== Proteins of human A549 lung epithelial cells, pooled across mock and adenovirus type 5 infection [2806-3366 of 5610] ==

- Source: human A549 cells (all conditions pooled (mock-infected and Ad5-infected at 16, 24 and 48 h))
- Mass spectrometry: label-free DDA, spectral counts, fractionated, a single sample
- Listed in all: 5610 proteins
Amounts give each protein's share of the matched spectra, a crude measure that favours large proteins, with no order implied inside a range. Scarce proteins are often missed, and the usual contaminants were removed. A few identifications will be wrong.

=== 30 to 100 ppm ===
- AAGAB – Alpha- and gamma-adaptin-binding protein p34
- ABCB6 – ATP-binding cassette sub-family B member 6
- ABCB7 – Iron-sulfur clusters transporter ABCB7, mitochondrial
- ABCF3 – ATP-binding cassette sub-family F member 3
- ABHD11 – sn-1-specific diacylglycerol lipase ABHD11
- ABHD14B – Putative protein-lysine deacylase ABHD14B
- ABRACL – Costars family protein ABRACL
- ABT1 – Activator of basal transcription 1
- ACSS1 – Acetyl-coenzyme A synthetase 2-like, mitochondrial
- ACTR10 – Actin-related protein 10
- ADGRE5 – Adhesion G protein-coupled receptor E5
- ADPRS – ADP-ribosylhydrolase ARH3
- AFDN – Afadin
- AGFG1 – Arf-GAP domain and FG repeat-containing protein 1
- AGRN – Agrin
- AKAP17A – A-kinase anchor protein 17A
- AKAP8L – A-kinase anchor protein 8-like
- AKAP9 – A-kinase anchor protein 9
- AKR7A2 – Aflatoxin B1 aldehyde reductase member 2
- ALG2 – Alpha-1,3/1,6-mannosyltransferase ALG2
- ALG5 – Dolichyl-phosphate beta-glucosyltransferase
- ALKBH5 – RNA demethylase ALKBH5
- ANAPC2 – Anaphase-promoting complex subunit 2
- ANKRD17 – Ankyrin repeat domain-containing protein 17
- ANKRD28 – Serine/threonine-protein phosphatase 6 regulatory ankyrin repeat subunit A
- AP2S1 – AP-2 complex subunit sigma
- APLP2 – Amyloid beta precursor like protein 2
- APOL2 – Apolipoprotein L2
- APOO – MICOS complex subunit MIC26
- APTX – Aprataxin
- ARAF – Serine/threonine-protein kinase A-Raf
- ARFGEF1 – Brefeldin A-inhibited guanine nucleotide-exchange protein 1
- ARFGEF2 – Brefeldin A-inhibited guanine nucleotide-exchange protein 2
- ARGLU1 – Arginine and glutamate-rich protein 1
- ARHGAP17 – Rho GTPase-activating protein 17
- ARHGEF7 – Rho guanine nucleotide exchange factor 7
- ARL3 – ADP-ribosylation factor-like protein 3
- ARL6IP4 – ADP-ribosylation factor-like protein 6-interacting protein 4
- ARMC10 – Armadillo repeat-containing protein 10
- ASB9 – Ankyrin repeat and SOCS box protein 9
- ASPSCR1 – Tether containing UBX domain for GLUT4
- ATG3 – Ubiquitin-like-conjugating enzyme ATG3
- ATG7 – Ubiquitin-like modifier-activating enzyme ATG7
- ATM – Serine-protein kinase ATM
- ATP5MJ – ATP synthase F(0) complex subunit j, mitochondrial
- ATP6AP2 – Renin receptor
- ATP6V0A2 – V-type proton ATPase 116 kDa subunit a 2
- ATP6V1F – V-type proton ATPase subunit F
- ATR – Serine/threonine-protein kinase ATR
- AVEN – Cell death regulator Aven
- BABAM1 – BRISC and BRCA1-A complex member 1
- BAG3 – BAG family molecular chaperone regulator 3
- BCKDK – Branched-chain alpha-ketoacid dehydrogenase kinase
- BCL2L1 – Bcl-2-like protein 1
- BEND3 – BEN domain-containing protein 3
- BICC1 – Protein bicaudal C homolog 1
- BPNT1 – 3'(2'),5'-bisphosphate nucleotidase 1
- BRCC3 – Lys-63-specific deubiquitinase BRCC36
- BRI3BP – BRI3-binding protein
- BROX – BRO1 domain-containing protein BROX
- C12orf57 – Protein C10
- C17orf75 – Protein Njmu-R1
- C19orf53 – Leydig cell tumor 10 kDa protein homolog
- C2orf49 – Ashwin
- C8orf33 – UPF0488 protein C8orf33
- C9orf78 – Splicing factor C9orf78
- CADM1 – Cell adhesion molecule 1
- CALB2 – Calretinin
- CAMK2G – Calcium/calmodulin-dependent protein kinase type II subunit gamma
- CARHSP1 – Calcium-regulated heat-stable protein 1
- CARNMT1 – Carnosine N-methyltransferase
- CASP3 – Caspase-3
- CASP8 – Caspase-8
- CAV2 – Caveolin-2
- CBX8 – Chromobox protein homolog 8
- CCDC137 – Coiled-coil domain-containing protein 137
- CCDC51 – Mitochondrial potassium channel
- CCDC93 – Coiled-coil domain-containing protein 93
- CCNB1 – G2/mitotic-specific cyclin-B1
- CCNH – Cyclin-H
- CCNK – Cyclin-K
- CD47 – Leukocyte surface antigen CD47
- CDC16 – Cell division cycle protein 16 homolog
- CDH2 – Cadherin-2
- CDK9 – Cyclin-dependent kinase 9
- CDKN2AIP – CDKN2A-interacting protein
- CDS2 – Phosphatidate cytidylyltransferase 2
- CENPB – Major centromere autoantigen B
- CEP131 – Centrosomal protein of 131 kDa
- CERS6 – Ceramide synthase 6
- CGAS – Cyclic GMP-AMP synthase
- CHAF1A – Chromatin assembly factor 1 subunit A
- CHAF1B – Chromatin assembly factor 1 subunit B
- CHCHD2 – Coiled-coil-helix-coiled-coil-helix domain-containing protein 2
- CHCHD4 – Mitochondrial intermembrane space import and assembly protein 40
- CHD8 – Chromodomain-helicase-DNA-binding protein 8
- CHID1 – Chitinase domain-containing protein 1
- CHMP1A – Charged multivesicular body protein 1a
- CHMP3 – Charged multivesicular body protein 3
- CHMP6 – Charged multivesicular body protein 6
- CHMP7 – Charged multivesicular body protein 7
- CIP2A – Protein CIP2A
- CLMN – Calmin
- CMIP – C-Maf-inducing protein
- CNOT10 – CCR4-NOT transcription complex subunit 10
- CNOT11 – CCR4-NOT transcription complex subunit 11
- CNOT7 – CCR4-NOT transcription complex subunit 7
- CNPY3 – Protein canopy homolog 3
- COA3 – Cytochrome c oxidase assembly factor 3 homolog, mitochondrial
- COG1 – Conserved oligomeric Golgi complex subunit 1
- COG2 – Conserved oligomeric Golgi complex subunit 2
- COG4 – Conserved oligomeric Golgi complex subunit 4
- COMMD2 – COMM domain-containing protein 2
- COMTD1 – Catechol O-methyltransferase domain-containing protein 1
- COX20 – Cytochrome c oxidase assembly protein COX20, mitochondrial
- COX6A1 – Cytochrome c oxidase subunit 6A1, mitochondrial
- COX7A2L – Cytochrome c oxidase subunit 7A2-like, mitochondrial
- CPNE2 – Copine-2
- CPT2 – Carnitine O-palmitoyltransferase 2, mitochondrial
- CREBBP – CREB-binding protein
- CRIP2 – Cysteine-rich protein 2
- CRLF3 – Cytokine receptor-like factor 3
- CUL5 – Cullin-5
- CUTA – Protein CutA
- CUTC – Copper homeostasis protein cutC homolog
- CWF19L1 – CWF19-like protein 1
- DAGLB – Diacylglycerol lipase-beta
- DBT – Lipoamide acyltransferase component of branched-chain alpha-keto acid dehydrogenase complex, mitochondrial
- DCBLD2 – Discoidin, CUB and LCCL domain-containing protein 2
- DCPS – m7GpppX diphosphatase
- DCTN3 – Dynactin subunit 3
- DCUN1D5 – DCN1-like protein 5
- DDX49 – Probable ATP-dependent RNA helicase DDX49
- DERA – Deoxyribose-phosphate aldolase
- DERL1 – Derlin-1
- DLG1 – Disks large homolog 1
- DNAAF10 – Dynein axonemal assembly factor 10
- DNAJB12 – DnaJ homolog subfamily B member 12
- DPH2 – 2-(3-amino-3-carboxypropyl)histidine synthase subunit 2
- DPP9 – Dipeptidyl peptidase 9
- DPYSL5 – Dihydropyrimidinase-related protein 5
- DR1 – Protein Dr1
- DUSP12 – Dual specificity protein phosphatase 12
- ECD – Protein ecdysoneless homolog
- ECE1 – Endothelin-converting enzyme 1
- ECHDC1 – Ethylmalonyl-CoA decarboxylase
- EED – Polycomb protein EED
- EGLN1 – Egl nine homolog 1
- EHBP1 – EH domain-binding protein 1
- EHD4 – EH domain-containing protein 4
- EHHADH – Peroxisomal bifunctional enzyme
- EIF2B2 – Translation initiation factor eIF2B subunit beta
- EIF2D – Eukaryotic translation initiation factor 2D
- ELOA – Elongin-A
- EMC3 – ER membrane protein complex subunit 3
- EMC8 – ER membrane protein complex subunit 8
- ENY2 – Transcription and mRNA export factor ENY2
- EP400 – E1A-binding protein p400
- EPS15L1 – Epidermal growth factor receptor substrate 15-like 1
- ERCC2 – General transcription and DNA repair factor IIH helicase subunit XPD
- ERCC3 – General transcription and DNA repair factor IIH helicase/translocase subunit XPB
- ERGIC3 – Endoplasmic reticulum-Golgi intermediate compartment protein 3
- EXOSC5 – Exosome complex component RRP46
- EZH2 – Histone-lysine N-methyltransferase EZH2
- FADD – FAS-associated death domain protein
- FAF1 – FAS-associated factor 1
- FAHD2A – Oxaloacetate tautomerase FAHD2A, mitochondrial
- FAM162A – Protein FAM162A
- FAM169A – Soluble lamin-associated protein of 75 kDa
- FAM20B – Glycosaminoglycan xylosylkinase
- FAM91A1 – Protein FAM91A1
- FCF1 – rRNA-processing protein FCF1 homolog
- FDX1 – Adrenodoxin, mitochondrial
- FHL1 – Four and a half LIM domains protein 1
- FITM2 – Acyl-coenzyme A diphosphatase FITM2
- FLAD1 – FAD synthase
- FN3KRP – Ketosamine-3-kinase
- FRYL – Protein furry homolog-like
- FTH1 – Ferritin heavy chain
- GAK – Cyclin-G-associated kinase
- GALM – Galactose mutarotase
- GALNT1 – Polypeptide N-acetylgalactosaminyltransferase 1
- GAPVD1 – GTPase-activating protein and VPS9 domain-containing protein 1
- GATAD2A – Transcriptional repressor p66-alpha
- GFUS – GDP-L-fucose synthase
- GID8 – Glucose-induced degradation protein 8 homolog
- GINS2 – DNA replication complex GINS protein PSF2
- GINS3 – DNA replication complex GINS protein PSF3
- GLE1 – mRNA export factor GLE1
- GLRX – Glutaredoxin-1
- GLRX5 – Glutaredoxin-related protein 5, mitochondrial
- GNL3L – Guanine nucleotide-binding protein-like 3-like protein
- GNPDA1 – Glucosamine-6-phosphate deaminase 1
- GOPC – Golgi-associated PDZ and coiled-coil motif-containing protein
- GPAT3 – Glycerol-3-phosphate acyltransferase 3
- GRAMD1A – Protein Aster-A
- GTF2F2 – General transcription factor IIF subunit 2
- GULP1 – PTB domain-containing engulfment adapter protein 1
- H3-3A – Histone H3.3
- HAUS6 – HAUS augmin-like complex subunit 6
- HDAC6 – Protein deacetylase HDAC6
- HEATR6 – HEAT repeat-containing protein 6
- HEBP1 – Heme-binding protein 1
- HERC1 – Probable E3 ubiquitin-protein ligase HERC1
- HIGD1A – HIG1 domain family member 1A, mitochondrial
- HMBS – Porphobilinogen deaminase
- HPDL – 4-hydroxyphenylpyruvate dioxygenase-like protein
- HPF1 – Histone PARylation factor 1
- HRAS – GTPase HRas
- HSDL1 – Inactive hydroxysteroid dehydrogenase-like protein 1
- HSPA12A – Heat shock 70 kDa protein 12A
- HSPA6 – Heat shock 70 kDa protein 6
- IDI1 – Isopentenyl-diphosphate Delta-isomerase 1
- IGF1R – Insulin-like growth factor 1 receptor
- IMPA1 – Inositol monophosphatase 1
- IMPDH1 – Inosine-5'-monophosphate dehydrogenase 1
- INTS11 – Integrator complex subunit 11
- INTS5 – Integrator complex subunit 5
- INTS6 – Integrator complex subunit 6
- INTS9 – Integrator complex subunit 9
- IPO8 – Importin-8
- IRF2BPL – Probable E3 ubiquitin-protein ligase IRF2BPL
- ISOC1 – Isochorismatase domain-containing protein 1
- ITPRID2 – Protein ITPRID2
- JAGN1 – Protein jagunal homolog 1
- KANK2 – KN motif and ankyrin repeat domain-containing protein 2
- KIF21A – Kinesin-like protein KIF21A
- KIF3A – Kinesin-like protein KIF3A
- KLC2 – Kinesin light chain 2
- LAMTOR1 – Ragulator complex protein LAMTOR1
- LAMTOR2 – Ragulator complex protein LAMTOR2
- LEO1 – RNA polymerase-associated protein LEO1
- LGALS3BP – Galectin-3-binding protein
- LLGL2 – LLGL scribble cell polarity complex component 2
- LNPK – Endoplasmic reticulum junction formation protein lunapark
- LPCAT2 – Lysophosphatidylcholine acyltransferase 2
- LPGAT1 – Acyl-CoA:lysophosphatidylglycerol acyltransferase 1
- LRRC8A – Volume-regulated anion channel subunit LRRC8A
- LRRC8D – Volume-regulated anion channel subunit LRRC8D
- LSM12 – Protein LSM12
- LSM3 – U6 snRNA-associated Sm-like protein LSm3
- LSM6 – U6 snRNA-associated Sm-like protein LSm6
- LSS – Lanosterol synthase
- MAIP1 – m-AAA protease-interacting protein 1, mitochondrial
- MAN2A1 – Alpha-mannosidase 2
- MAP1S – Microtubule-associated protein 1S
- MAP4K4 – Mitogen-activated protein kinase kinase kinase kinase 4
- MAP7D1 – MAP7 domain-containing protein 1
- MAPK8 – Mitogen-activated protein kinase 8
- MARCHF5 – E3 ubiquitin-protein ligase MARCHF5
- MARCKSL1 – MARCKS-related protein
- MARK2 – Serine/threonine-protein kinase MARK2
- MARS2 – Methionine--tRNA ligase, mitochondrial
- MCAT – Malonyl-CoA-acyl carrier protein transacylase, mitochondrial
- MDC1 – Mediator of DNA damage checkpoint protein 1
- MECR – Enoyl-[acyl-carrier-protein] reductase, mitochondrial
- MED12 – Mediator of RNA polymerase II transcription subunit 12
- MED24 – Mediator of RNA polymerase II transcription subunit 24
- MED25 – Mediator of RNA polymerase II transcription subunit 25
- MED4 – Mediator of RNA polymerase II transcription subunit 4
- MEPCE – 7SK snRNA methylphosphate capping enzyme
- MFGE8 – Lactadherin
- MGLL – Monoglyceride lipase
- MGME1 – Mitochondrial genome maintenance exonuclease 1
- MICU2 – Calcium uptake protein 2, mitochondrial
- MIX23 – Protein MIX23
- MLF2 – Myeloid leukemia factor 2
- MMAB – Corrinoid adenosyltransferase MMAB
- MMGT1 – ER membrane protein complex subunit 5
- MMUT – Methylmalonyl-CoA mutase, mitochondrial
- MNAT1 – CDK-activating kinase assembly factor MAT1
- MORC3 – MORC family CW-type zinc finger protein 3
- MORF4L1 – Mortality factor 4-like protein 1
- MOSPD2 – Motile sperm domain-containing protein 2
- MOV10 – Helicase MOV-10
- MPDU1 – Mannose-P-dolichol utilization defect 1 protein
- MPHOSPH6 – M-phase phosphoprotein 6
- MPHOSPH8 – M-phase phosphoprotein 8
- MPZL1 – Myelin protein zero-like protein 1
- MRC2 – C-type mannose receptor 2
- MRI1 – Methylthioribose-1-phosphate isomerase
- MRPL14 – Large ribosomal subunit protein uL14m
- MRPL16 – Large ribosomal subunit protein uL16m
- MRPL58 – Large ribosomal subunit protein mL62
- MRPS12 – Small ribosomal subunit protein uS12m
- MRPS17 – Small ribosomal subunit protein uS17m
- MRPS18C – Small ribosomal subunit protein bS18m
- MTG1 – Mitochondrial ribosome-associated GTPase 1
- MTIF2 – Translation initiation factor IF-2, mitochondrial
- MYCBP – c-Myc-binding protein
- MYO15B – Unconventional myosin-XVB
- NAGK – N-acetyl-D-glucosamine kinase
- NCDN – Neurochondrin
- NCOR1 – Nuclear receptor corepressor 1
- NCSTN – Nicastrin
- NDC1 – Nucleoporin NDC1
- NDE1 – Nuclear distribution protein nudE homolog 1
- NDUFA7 – NADH dehydrogenase [ubiquinone] 1 alpha subcomplex subunit 7
- NDUFAF3 – NADH dehydrogenase [ubiquinone] 1 alpha subcomplex assembly factor 3
- NDUFAF4 – NADH dehydrogenase [ubiquinone] 1 alpha subcomplex assembly factor 4
- NDUFB1 – NADH dehydrogenase [ubiquinone] 1 beta subcomplex subunit 1
- NDUFB3 – NADH dehydrogenase [ubiquinone] 1 beta subcomplex subunit 3
- NDUFS4 – NADH dehydrogenase [ubiquinone] iron-sulfur protein 4, mitochondrial
- NDUFS5 – NADH dehydrogenase [ubiquinone] iron-sulfur protein 5
- NEDD4 – E3 ubiquitin-protein ligase NEDD4
- NELFE – Negative elongation factor E
- NHEJ1 – Non-homologous end-joining factor 1
- NIT1 – Deaminated glutathione amidase
- NOL3 – Nucleolar protein 3
- NOMO1 – BOS complex subunit NOMO1
- NRBP1 – Nuclear receptor-binding protein
- NSMCE3 – Non-structural maintenance of chromosomes element 3 homolog
- NUB1 – NEDD8 ultimate buster 1
- NUBP1 – Cytosolic Fe-S cluster assembly factor NUBP1
- NUBPL – Iron-sulfur cluster transfer protein NUBPL
- NUCKS1 – Nuclear ubiquitous casein and cyclin-dependent kinase substrate 1
- NUDT16L1 – Tudor-interacting repair regulator protein
- NUDT19 – Acyl-coenzyme A diphosphatase NUDT19
- NUDT9 – ADP-ribose pyrophosphatase, mitochondrial
- NUMB – Protein numb homolog
- NUP43 – Nucleoporin Nup43
- OCLN – Occludin
- OCRL – Inositol polyphosphate 5-phosphatase OCRL
- OPA3 – Optic atrophy 3 protein
- ORC2 – Origin recognition complex subunit 2
- OTUD6B – Deubiquitinase OTUD6B
- OXA1L – Mitochondrial inner membrane protein OXA1L
- OXSM – 3-oxoacyl-[acyl-carrier-protein] synthase, mitochondrial
- P3H2 – Prolyl 3-hydroxylase 2
- PATL1 – Protein PAT1 homolog 1
- PCCA – Propionyl-CoA carboxylase alpha chain, mitochondrial
- PDPR – Pyruvate dehydrogenase phosphatase regulatory subunit, mitochondrial
- PDZD8 – PDZ domain-containing protein 8
- PEA15 – Astrocytic phosphoprotein PEA-15
- PFKFB3 – 6-phosphofructo-2-kinase/fructose-2,6-bisphosphatase 3
- PGM2 – Phosphopentomutase
- PGM3 – Phosphoacetylglucosamine mutase
- PHF3 – PHD finger protein 3
- PHKA1 – Phosphorylase b kinase regulatory subunit alpha, skeletal muscle isoform
- PI4KA – Phosphatidylinositol 4-kinase alpha
- PIN1 – Peptidyl-prolyl cis-trans isomerase NIMA-interacting 1
- PIP4P1 – Type 1 phosphatidylinositol 4,5-bisphosphate 4-phosphatase
- PITPNA – Phosphatidylinositol transfer protein alpha isoform
- PKN2 – Serine/threonine-protein kinase N2
- PLCB4 – 1-phosphatidylinositol 4,5-bisphosphate phosphodiesterase beta-4
- PLCD3 – 1-phosphatidylinositol 4,5-bisphosphate phosphodiesterase delta-3
- PLGRKT – Plasminogen receptor (KT)
- PLXNA1 – Plexin-A1
- PM20D2 – Xaa-Arg dipeptidase
- PMS1 – PMS1 protein homolog 1
- PNPO – Pyridoxine-5'-phosphate oxidase
- PODXL – Podocalyxin
- POGLUT3 – Protein O-glucosyltransferase 3
- POLA2 – DNA polymerase alpha subunit B
- POLE2 – DNA polymerase epsilon subunit 2
- POLE4 – DNA polymerase epsilon subunit 4
- POLR1F – DNA-directed RNA polymerase I subunit RPA43
- POLR2G – DNA-directed RNA polymerase II subunit RPB7
- POLR2L – DNA-directed RNA polymerases I, II, and III subunit RPABC5
- POLR3E – DNA-directed RNA polymerase III subunit RPC5
- POM121C – Nuclear envelope pore membrane protein POM 121C
- PPAT – Amidophosphoribosyltransferase
- PPFIA1 – Liprin-alpha-1
- PPHLN1 – Periphilin-1
- PPIE – Peptidyl-prolyl cis-trans isomerase E
- PPM1B – Protein phosphatase 1B
- PPM1F – Protein phosphatase 1F
- PPP1CC – Serine/threonine-protein phosphatase PP1-gamma catalytic subunit
- PPP1R14B – Protein phosphatase 1 regulatory subunit 14B
- PPP1R8 – Nuclear inhibitor of protein phosphatase 1
- PPP1R9B – Neurabin-2
- PRAF2 – PRA1 family protein 2
- PRCP – Lysosomal Pro-X carboxypeptidase
- PRORP – Mitochondrial ribonuclease P catalytic subunit
- PSMF1 – Proteasome inhibitor PI31 subunit
- PSMG1 – Proteasome assembly chaperone 1
- PSMG2 – Proteasome assembly chaperone 2
- PSPH – Phosphoserine phosphatase
- PTBP2 – Polypyrimidine tract-binding protein 2
- PTGES – Prostaglandin E synthase
- PTP4A2 – Protein tyrosine phosphatase type IVA 2
- PTPN12 – Tyrosine-protein phosphatase non-receptor type 12
- PTPN9 – Tyrosine-protein phosphatase non-receptor type 9
- PUDP – Pseudouridine-5'-phosphatase
- PURA – Transcriptional activator protein Pur-alpha
- PYCR2 – Pyrroline-5-carboxylate reductase 2
- QRSL1 – Glutamyl-tRNA(Gln) amidotransferase subunit A, mitochondrial
- RAB23 – Ras-related protein Rab-23
- RAB32 – Ras-related protein Rab-32
- RAB3D – Ras-related protein Rab-3D
- RAB9A – Ras-related protein Rab-9A
- RABEP1 – Rab GTPase-binding effector protein 1
- RABGAP1 – Rab GTPase-activating protein 1
- RABGGTA – Geranylgeranyl transferase type-2 subunit alpha
- RABL3 – Rab-like protein 3
- RABL6 – Rab-like protein 6
- RBBP6 – E3 ubiquitin-protein ligase RBBP6
- RBM45 – RNA-binding protein 45
- RBPMS – RNA-binding protein with multiple splicing
- REPIN1 – DNA-binding protein REPIN1
- RER1 – Protein RER1
- REXO2 – Oligoribonuclease, mitochondrial
- RFK – Riboflavin kinase
- RHBDD2 – Rhomboid domain-containing protein 2
- RICTOR – Rapamycin-insensitive companion of mTOR
- RINT1 – RAD50-interacting protein 1
- RIOX1 – Ribosomal oxygenase 1
- RNASEH2A – Ribonuclease H2 subunit A
- RNASEH2B – Ribonuclease H2 subunit B
- RNASEH2C – Ribonuclease H2 subunit C
- RNF114 – E3 ubiquitin-protein ligase RNF114
- RP2 – Protein XRP2
- RPF1 – Ribosome production factor 1
- RPIA – Ribose-5-phosphate isomerase
- RPL26L1 – Ribosomal protein uL24-like
- RPL36AL – Ribosomal protein eL42-like
- RPUSD4 – Pseudouridylate synthase RPUSD4, mitochondrial
- RRAGA – Ras-related GTP-binding protein A
- RRAS2 – Ras-related protein R-Ras2
- RSL24D1 – Probable ribosome biogenesis protein RLP24
- RTF1 – RNA polymerase-associated protein RTF1 homolog
- RUSF1 – RUS family member 1
- SAMD4B – Protein Smaug homolog 2
- SAR1B – Small COPII coat GTPase SAR1B
- SCFD2 – Sec1 family domain-containing protein 2
- SCO2 – Protein SCO2 homolog, mitochondrial
- SCYL2 – SCY1-like protein 2
- SDAD1 – Protein SDA1 homolog
- SDC1 – Syndecan-1
- SDHC – Succinate dehydrogenase cytochrome b560 subunit, mitochondrial
- SEC61G – Protein transport protein Sec61 subunit gamma
- SELENOF – Selenoprotein F
- SEPTIN6 – Septin-6
- SGF29 – SAGA-associated factor 29
- SH2D4A – SH2 domain-containing protein 4A
- SH3BGRL3 – SH3 domain-binding glutamic acid-rich-like protein 3
- SH3GLB2 – Endophilin-B2
- SHPK – Sedoheptulokinase
- SIL1 – Nucleotide exchange factor SIL1
- SLC16A1 – Monocarboxylate transporter 1
- SLC16A3 – Monocarboxylate transporter 4
- SLC1A4 – Neutral amino acid transporter A
- SLC25A22 – Mitochondrial glutamate carrier 1
- SLC30A7 – Zinc transporter 7
- SLC33A1 – Acetyl-coenzyme A transporter 1
- SLC35F6 – Solute carrier family 35 member F6
- SLC39A7 – Zinc transporter SLC39A7
- SMARCD1 – SWI/SNF-related matrix-associated actin-dependent regulator of chromatin subfamily D member 1
- SMG8 – Nonsense-mediated mRNA decay factor SMG8
- SMYD5 – Protein-lysine N-trimethyltransferase SMYD5
- SNAP23 – Synaptosomal-associated protein 23
- SNAPIN – SNARE-associated protein Snapin
- SNRPA – U1 small nuclear ribonucleoprotein A
- SNX8 – Sorting nexin-8
- SOAT1 – Sterol O-acyltransferase 1
- SP1 – Transcription factor Sp1
- SPAG5 – Sperm-associated antigen 5
- SPAG7 – Sperm-associated antigen 7
- SPNS1 – Protein spinster homolog 1
- SSU72 – RNA polymerase II subunit A C-terminal domain phosphatase SSU72
- STAG1 – Cohesin subunit SA-1
- STK26 – Serine/threonine-protein kinase 26
- STK39 – STE20/SPS1-related proline-alanine-rich protein kinase
- STK4 – Serine/threonine-protein kinase 4
- STRN – Striatin
- STX12 – Syntaxin-12
- STX8 – Syntaxin-8
- SUMO3 – Small ubiquitin-related modifier 3
- SVIL – Supervillin
- SYNGR2 – Synaptogyrin-2
- SYNJ2BP – Synaptojanin-2-binding protein
- TACC2 – Transforming acidic coiled-coil-containing protein 2
- TAF6L – TAF6-like RNA polymerase II p300/CBP-associated factor-associated factor 65 kDa subunit 6L
- TAF9 – Transcription initiation factor TFIID subunit 9
- TAP2 – Antigen peptide transporter 2
- TBC1D5 – TBC1 domain family member 5
- TBL1XR1 – F-box-like/WD repeat-containing protein TBL1XR1
- TCIRG1 – V-type proton ATPase 116 kDa subunit a 3
- TERF2 – Telomeric repeat-binding factor 2
- TERF2IP – Telomeric repeat-binding factor 2-interacting protein 1
- TEX264 – Testis-expressed protein 264
- THAP12 – 52 kDa repressor of the inhibitor of the protein kinase
- THOC3 – THO complex subunit 3
- THUMPD3 – tRNA (guanine(6)-N(2))-methyltransferase THUMP3
- TIMM8B – Mitochondrial import inner membrane translocase subunit Tim8 B
- TLN2 – Talin-2
- TMA7 – Translation machinery-associated protein 7
- TMEM109 – Voltage-gated monoatomic cation channel TMEM109
- TMEM14C – Transmembrane protein 14C
- TMEM165 – Putative divalent cation/proton antiporter TMEM165
- TMEM205 – Transmembrane protein 205
- TMEM209 – Transmembrane protein 209
- TMEM41B – Transmembrane protein 41B
- TMEM70 – Transmembrane protein 70, mitochondrial
- TMEM97 – Sigma intracellular receptor 2
- TMX4 – Thioredoxin-related transmembrane protein 4
- TOE1 – Target of EGR1 protein 1
- TOM1L2 – TOM1-like protein 2
- TOMM20 – Mitochondrial import receptor subunit TOM20 homolog
- TOR4A – Torsin-4A
- TP53RK – EKC/KEOPS complex subunit TP53RK
- TPP1 – Tripeptidyl-peptidase 1
- TPRKB – EKC/KEOPS complex subunit TPRKB
- TRABD – TraB domain-containing protein
- TRAF2 – TNF receptor-associated factor 2
- TRIM33 – E3 ubiquitin-protein ligase TRIM33
- TRIM56 – E3 ubiquitin-protein ligase TRIM56
- TRIP6 – Thyroid receptor-interacting protein 6
- TRIR – Telomerase RNA component interacting RNase
- TSG101 – Tumor susceptibility gene 101 protein
- TSPYL1 – Testis-specific Y-encoded-like protein 1
- TSSC4 – U5 small nuclear ribonucleoprotein TSSC4
- TXN2 – Thioredoxin, mitochondrial
- TXNDC9 – Thioredoxin domain-containing protein 9
- TYMS – Thymidylate synthase
- TYSND1 – Peroxisomal leader peptide-processing protease
- TYW1 – S-adenosyl-L-methionine-dependent tRNA 4-demethylwyosine synthase TYW1
- UAP1 – UDP-N-acetylhexosamine pyrophosphorylase
- UBE2G2 – Ubiquitin-conjugating enzyme E2 G2
- UBE2T – Ubiquitin-conjugating enzyme E2 T
- UBE2Z – Ubiquitin-conjugating enzyme E2 Z
- UBE4B – Ubiquitin conjugation factor E4 B
- UCHL3 – Ubiquitin carboxyl-terminal hydrolase isozyme L3
- UNC93B1 – Protein unc-93 homolog B1
- UNG – Uracil-DNA glycosylase
- UPP1 – Uridine phosphorylase 1
- UQCC2 – Ubiquinol-cytochrome c reductase complex assembly factor 2
- UQCR10 – Cytochrome b-c1 complex subunit 9
- USP36 – Ubiquitin carboxyl-terminal hydrolase 36
- USP8 – Ubiquitin carboxyl-terminal hydrolase 8
- UTP11 – Probable U3 small nucleolar RNA-associated protein 11
- VAC14 – Protein VAC14 homolog
- VAMP7 – Vesicle-associated membrane protein 7
- VAV2 – Guanine nucleotide exchange factor VAV2
- VCPIP1 – Deubiquitinating protein VCPIP1
- VEZT – Vezatin
- VMP1 – Vacuole membrane protein 1
- VPS13A – Intermembrane lipid transfer protein VPS13A
- VPS4A – Vacuolar protein sorting-associated protein 4A
- VPS53 – Vacuolar protein sorting-associated protein 53 homolog
- VRK2 – Serine/threonine-protein kinase VRK2
- VTI1B – Vesicle transport through interaction with t-SNAREs homolog 1B
- VWA8 – von Willebrand factor A domain-containing protein 8
- WAPL – Wings apart-like protein homolog
- WASL – Actin nucleation-promoting factor WASL
- WDR48 – WD repeat-containing protein 48
- WDR55 – WD repeat-containing protein 55
- WRN – Bifunctional 3'-5' exonuclease/ATP-dependent helicase WRN
- XPC – DNA repair protein complementing XP-C cells
- XPR1 – Solute carrier family 53 member 1
- YES1 – Tyrosine-protein kinase Yes
- YIF1B – Protein YIF1B
- YIPF3 – Protein YIPF3
- YJU2 – Splicing factor YJU2
- ZC3H13 – Zinc finger CCCH domain-containing protein 13
- ZFX – Zinc finger X-chromosomal protein
- ZNF185 – Zinc finger protein 185
- ZNF384 – Zinc finger protein 384
- ZNF622 – Cytoplasmic 60S subunit biogenesis factor ZNF622
- ZRANB2 – Zinc finger Ran-binding domain-containing protein 2
- ZWILCH – Protein zwilch homolog